CALU – Calumenin, Felis catus

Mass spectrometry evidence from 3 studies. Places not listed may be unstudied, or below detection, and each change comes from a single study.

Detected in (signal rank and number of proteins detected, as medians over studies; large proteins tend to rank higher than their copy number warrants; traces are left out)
oocytes; rank 69 of 3200 (1 study)
renal medulla; rank 420 of 2400 (1 study)
renal cortex; rank 480 of 2600 (1 study)
adipose tissue; rank 220 of 350 (1 study)
connective tissue; rank 660 of 1800 (1 study)
skeletal muscle; rank 800 of 2100 (1 study)